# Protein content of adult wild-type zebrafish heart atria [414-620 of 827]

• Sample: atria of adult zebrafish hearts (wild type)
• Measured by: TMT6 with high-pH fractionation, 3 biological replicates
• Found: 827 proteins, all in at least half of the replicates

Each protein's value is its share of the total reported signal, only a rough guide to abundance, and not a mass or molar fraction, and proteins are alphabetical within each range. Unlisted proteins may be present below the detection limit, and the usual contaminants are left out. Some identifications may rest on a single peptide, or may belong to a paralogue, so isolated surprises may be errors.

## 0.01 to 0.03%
{"Symbol": "acad8", "Description": "Isobutyryl-CoA dehydrogenase, mitochondrial"}
{"Symbol": "acot7", "Description": ""}
{"Symbol": "acsl1a", "Description": "Long-chain-fatty-acid--CoA ligase"}
{"Symbol": "adh5", "Description": "S-(hydroxymethyl)glutathione dehydrogenase"}
{"Symbol": "adhfe1", "Description": ""}
{"Symbol": "adss1", "Description": "Adenylosuccinate synthetase isozyme 1"}
{"Symbol": "afp4", "Description": "Antifreeze protein type IV"}
{"Symbol": "ahnak", "Description": "AHNAK nucleoprotein"}
{"Symbol": "ak2", "Description": "Adenylate kinase 2, mitochondrial"}
{"Symbol": "akr7a3", "Description": ""}
{"Symbol": "alox5b.3", "Description": "Arachidonate 5-lipoxygenase b, tandem duplicate 3"}
{"Symbol": "ank2b", "Description": ""}
{"Symbol": "anxa11a", "Description": "Annexin"}
{"Symbol": "anxa3b", "Description": "Annexin"}
{"Symbol": "apoa4b.2", "Description": "Apolipoprotein A-IV b, tandem duplicate 2"}
{"Symbol": "apobb.2", "Description": ""}
{"Symbol": "apoea", "Description": "Apolipoprotein Ea"}
{"Symbol": "atp5mea", "Description": "ATP synthase F(0) complex subunit e, mitochondrial"}
{"Symbol": "atp6v1aa", "Description": ""}
{"Symbol": "basp1", "Description": "Brain acid soluble protein 1 homolog"}
{"Symbol": "capn1a", "Description": "Calpain-1 catalytic subunit"}
{"Symbol": "cat", "Description": ""}
{"Symbol": "cct2", "Description": ""}
{"Symbol": "cct3", "Description": ""}
{"Symbol": "cct5", "Description": "T-complex protein 1 subunit epsilon"}
{"Symbol": "cct8", "Description": "T-complex protein 1 subunit theta"}
{"Symbol": "cdh2", "Description": "Cadherin-2"}
{"Symbol": "ces3", "Description": ""}
{"Symbol": "cfb", "Description": "C3/C5 convertase"}
{"Symbol": "cfh", "Description": ""}
{"Symbol": "cfhl4", "Description": ""}
{"Symbol": "chchd3a", "Description": "Coiled-coil-helix-coiled-coil-helix domain containing 3a isoform 2"}
{"Symbol": "cirbpb", "Description": ""}
{"Symbol": "cisd1", "Description": "CDGSH iron sulfur domain 1"}
{"Symbol": "cox6b2", "Description": "Cytochrome c oxidase subunit"}
{"Symbol": "creb1b", "Description": ""}
{"Symbol": "cst14a.2", "Description": "Cystatin-B"}
{"Symbol": "dbt", "Description": ""}
{"Symbol": "ddx39aa", "Description": "RNA helicase"}
{"Symbol": "dhdh", "Description": "Trans-1,2-dihydrobenzene-1,2-diol dehydrogenase"}
{"Symbol": "edf1", "Description": "Endothelial differentiation-related factor 1 homolog"}
{"Symbol": "esd", "Description": "S-formylglutathione hydrolase"}
{"Symbol": "f2", "Description": "Prothrombin"}
{"Symbol": "f8", "Description": ""}
{"Symbol": "fbxo2", "Description": "F-box only protein 2"}
{"Symbol": "fhit", "Description": "Bis(5'-adenosyl)-triphosphatase"}
{"Symbol": "flot1b", "Description": "Flotillin"}
{"Symbol": "fundc2", "Description": "FUN14 domain-containing protein 2"}
{"Symbol": "gdi2", "Description": ""}
{"Symbol": "glrx3", "Description": ""}
{"Symbol": "gnb2l1", "Description": "Small ribosomal subunit protein RACK1"}
{"Symbol": "gpib", "Description": ""}
{"Symbol": "grb2a", "Description": "Growth factor receptor-bound protein 2a"}
{"Symbol": "h1-0", "Description": "H1.0 linker histone"}
{"Symbol": "hbae3", "Description": ""}
{"Symbol": "hmgn2", "Description": "High mobility group nucleosomal-binding domain 2"}
{"Symbol": "hnrnpa0l", "Description": "Heterogeneous nuclear ribonucleoprotein A0,-like"}
{"Symbol": "hnrnpaba", "Description": "Heterogeneous nuclear ribonucleoprotein A/B"}
{"Symbol": "inhbab", "Description": ""}
{"Symbol": "itih2", "Description": ""}
{"Symbol": "kng1", "Description": ""}
{"Symbol": "lama4", "Description": ""}
{"Symbol": "lamb1b", "Description": ""}
{"Symbol": "lgals3a", "Description": ""}
{"Symbol": "LOC103910030", "Description": ""}
{"Symbol": "micos13", "Description": "MICOS complex subunit MIC13"}
{"Symbol": "mpi", "Description": "Mannose-6-phosphate isomerase"}
{"Symbol": "mt-cyb", "Description": "Cytochrome b"}
{"Symbol": "mt-nd5", "Description": "NADH-ubiquinone oxidoreductase chain 5"}
{"Symbol": "ndrg4", "Description": "NDRG family member 4"}
{"Symbol": "ndufab1b", "Description": "Acyl carrier protein"}
{"Symbol": "ndufb3", "Description": "NADH dehydrogenase [ubiquinone] 1 beta subcomplex subunit 3"}
{"Symbol": "ndufb4", "Description": ""}
{"Symbol": "ndufc2", "Description": ""}
{"Symbol": "ndufv3", "Description": ""}
{"Symbol": "pdhx", "Description": "Dihydrolipoamide acetyltransferase component of pyruvate dehydrogenase complex"}
{"Symbol": "pdlim3b", "Description": "PDZ and LIM domain protein 3"}
{"Symbol": "pgm5", "Description": ""}
{"Symbol": "ppp2r1ba", "Description": "Protein phosphatase 2, regulatory subunit A, beta a"}
{"Symbol": "prdx6", "Description": "Peroxiredoxin-6"}
{"Symbol": "psma2b", "Description": "Proteasome subunit alpha type"}
{"Symbol": "psma3", "Description": "Proteasome subunit alpha type"}
{"Symbol": "psma5", "Description": ""}
{"Symbol": "psmb1", "Description": "Proteasome subunit beta type-1"}
{"Symbol": "psmb4", "Description": "Proteasome subunit beta"}
{"Symbol": "psmb7", "Description": ""}
{"Symbol": "psmc1a", "Description": ""}
{"Symbol": "psmc4", "Description": "26S proteasome regulatory subunit 6B"}
{"Symbol": "ptmaa", "Description": "Prothymosin alpha-A"}
{"Symbol": "pvalb2", "Description": "Parvalbumin-2"}
{"Symbol": "pygma", "Description": "Alpha-1,4 glucan phosphorylase"}
{"Symbol": "rmdn1", "Description": ""}
{"Symbol": "rpl15", "Description": "Ribosomal protein L15"}
{"Symbol": "rpl18", "Description": ""}
{"Symbol": "rpl28", "Description": "Large ribosomal subunit protein eL28"}
{"Symbol": "rpl3", "Description": ""}
{"Symbol": "rpl35a", "Description": "Large ribosomal subunit protein eL33"}
{"Symbol": "rpl8", "Description": "Large ribosomal subunit protein uL2"}
{"Symbol": "rplp0", "Description": "Large ribosomal subunit protein uL10"}
{"Symbol": "rsu1", "Description": "Ras suppressor protein 1"}
{"Symbol": "samm50b", "Description": "Sorting and assembly machinery component 50 homolog B"}
{"Symbol": "sdr39u1", "Description": ""}
{"Symbol": "selenbp1", "Description": "Methanethiol oxidase"}
{"Symbol": "slc2a1b", "Description": ""}
{"Symbol": "snap23.1", "Description": ""}
{"Symbol": "sorbs2a", "Description": ""}
{"Symbol": "sptb", "Description": "Spectrin beta chain"}
{"Symbol": "tagln2", "Description": ""}
{"Symbol": "tes", "Description": "Testin"}
{"Symbol": "tmod1", "Description": "Tropomodulin 1"}
{"Symbol": "tomm40", "Description": ""}
{"Symbol": "tpd52l2b", "Description": "Tpd52 like 2b isoform X5"}
{"Symbol": "ttn.2", "Description": ""}
{"Symbol": "txn", "Description": ""}
{"Symbol": "ugp2a", "Description": "UTP--glucose-1-phosphate uridylyltransferase"}
{"Symbol": "uqcc2", "Description": "Ubiquinol-cytochrome-c reductase complex assembly factor 2"}
{"Symbol": "uqcc3", "Description": "Ubiquinol-cytochrome-c reductase complex assembly factor 3"}
{"Symbol": "uqcr10", "Description": "Complex III subunit 9"}
{"Symbol": "wnk1b", "Description": ""}

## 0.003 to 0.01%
{"Gene": "acad9", "Protein": ""}
{"Gene": "anp32e", "Protein": "Acidic leucine-rich nuclear phosphoprotein 32 family member E"}
{"Gene": "apom", "Protein": ""}
{"Gene": "arpc2", "Protein": "Arp2/3 complex 34 kDa subunit"}
{"Gene": "atl2", "Protein": ""}
{"Gene": "capn2a", "Protein": ""}
{"Gene": "cav3", "Protein": "Caveolin"}
{"Gene": "cct7", "Protein": ""}
{"Gene": "cdc42", "Protein": "Cell division control protein 42 homolog"}
{"Gene": "coq8a", "Protein": "Atypical kinase COQ8A, mitochondrial"}
{"Gene": "coq9", "Protein": ""}
{"Gene": "crata", "Protein": ""}
{"Gene": "crip3", "Protein": ""}
{"Gene": "ctnna1", "Protein": "Catenin alpha-1"}
{"Gene": "ddb1", "Protein": ""}
{"Gene": "eif5a", "Protein": ""}
{"Gene": "erp44", "Protein": "Endoplasmic reticulum protein 44"}
{"Gene": "ethe1", "Protein": ""}
{"Gene": "fj16a03", "Protein": "Uncharacterized protein LOC335475 precursor"}
{"Gene": "fkbp1b", "Protein": "peptidylprolyl isomerase"}
{"Gene": "fubp1", "Protein": ""}
{"Gene": "glud1a", "Protein": ""}
{"Gene": "gyg1a", "Protein": ""}
{"Gene": "hmgn1a", "Protein": "Non-histone chromosomal protein HMG-14A-like"}
{"Gene": "hnrnpa1a", "Protein": ""}
{"Gene": "hsc70", "Protein": "Heat shock cognate 71 kDa protein"}
{"Gene": "hsp90b1", "Protein": ""}
{"Gene": "hspa4b", "Protein": ""}
{"Gene": "isoc2", "Protein": "Isochorismatase domain-containing protein 2"}
{"Gene": "itga5", "Protein": "Integrin alpha-5 precursor"}
{"Gene": "itih3b.2", "Protein": ""}
{"Gene": "kpnb1", "Protein": "Importin subunit beta-1"}
{"Gene": "ktn1", "Protein": "Kinectin 1"}
{"Gene": "lamc1", "Protein": "Laminin subunit gamma-1"}
{"Gene": "lcp1", "Protein": "Plastin-2"}
{"Gene": "mao", "Protein": "Amine oxidase [flavin-containing]"}
{"Gene": "mrpl12", "Protein": "Large ribosomal subunit protein bL12m"}
{"Gene": "mt-co3", "Protein": "Cytochrome c oxidase subunit 3"}
{"Gene": "mtx2", "Protein": "Metaxin-2"}
{"Gene": "ndufa12", "Protein": "NADH dehydrogenase [ubiquinone] 1 alpha subcomplex subunit 12"}
{"Gene": "nedd8l", "Protein": ""}
{"Gene": "nono", "Protein": "Non-POU domain-containing octamer-binding protein"}
{"Gene": "nsfl1c", "Protein": ""}
{"Gene": "nt5c2a", "Protein": ""}
{"Gene": "park7", "Protein": "Parkinson disease protein 7 homolog"}
{"Gene": "pcmt", "Protein": "Protein-L-isoaspartate(D-aspartate) O-methyltransferase"}
{"Gene": "pdcd6ip", "Protein": "Programmed cell death 6-interacting protein"}
{"Gene": "pdia6", "Protein": ""}
{"Gene": "pgam1a", "Protein": "Phosphoglycerate mutase"}
{"Gene": "pgd", "Protein": "6-phosphogluconate dehydrogenase, decarboxylating"}
{"Gene": "plpp2a", "Protein": "Phospholipid phosphatase 2"}
{"Gene": "ppifb", "Protein": ""}
{"Gene": "ppp5c", "Protein": "Serine/threonine-protein phosphatase"}
{"Gene": "psmd11a", "Protein": "26S proteasome non-ATPase regulatory subunit 11A"}
{"Gene": "psmd13", "Protein": "26S proteasome non-ATPase regulatory subunit 13"}
{"Gene": "pter", "Protein": "N-acetyltaurine hydrolase"}
{"Gene": "ptges2", "Protein": "Prostaglandin E synthase 2"}
{"Gene": "purb", "Protein": "Transcriptional regulator protein Pur-beta"}
{"Gene": "rab6a", "Protein": ""}
{"Gene": "rpl13", "Protein": "Large ribosomal subunit protein eL13"}
{"Gene": "rpl18a", "Protein": "Large ribosomal subunit protein eL20"}
{"Gene": "rpl7a", "Protein": ""}
{"Gene": "rps12", "Protein": "40S ribosomal protein S12"}
{"Gene": "rps21", "Protein": "Small ribosomal subunit protein eS21"}
{"Gene": "rps24", "Protein": ""}
{"Gene": "rps28", "Protein": "Small ribosomal subunit protein eS28"}
{"Gene": "ryr2b", "Protein": ""}
{"Gene": "sdcbp2", "Protein": ""}
{"Gene": "sdhdb", "Protein": "Succinate dehydrogenase [ubiquinone] cytochrome b small subunit B, mitochondrial"}
{"Gene": "serpinb14", "Protein": "Serpin B6"}
{"Gene": "setb", "Protein": ""}
{"Gene": "si:ch73-55i23.1", "Protein": "Si:ch73-55i23.1"}
{"Gene": "slc6a4a", "Protein": "Transporter"}
{"Gene": "slmapb", "Protein": ""}
{"Gene": "snrpf", "Protein": ""}
{"Gene": "snx12", "Protein": ""}
{"Gene": "st13", "Protein": "Hsc70-interacting protein"}
{"Gene": "stoml2", "Protein": ""}
{"Gene": "tbca", "Protein": "Tubulin-specific chaperone A"}
{"Gene": "tgm1l1", "Protein": ""}
{"Gene": "tln1", "Protein": ""}
{"Gene": "tpm4a", "Protein": "Tropomyosin 4"}
{"Gene": "tspan7", "Protein": ""}
{"Gene": "usp5", "Protein": ""}
{"Gene": "xirp1", "Protein": "Xin actin-binding repeat-containing protein 1"}
{"Gene": "ywhae2", "Protein": "14-3-3 protein epsilon"}
{"Gene": "ywhag1", "Protein": "14-3-3 protein gamma-1"}
{"Gene": "ywhag2", "Protein": "14-3-3 protein gamma-1"}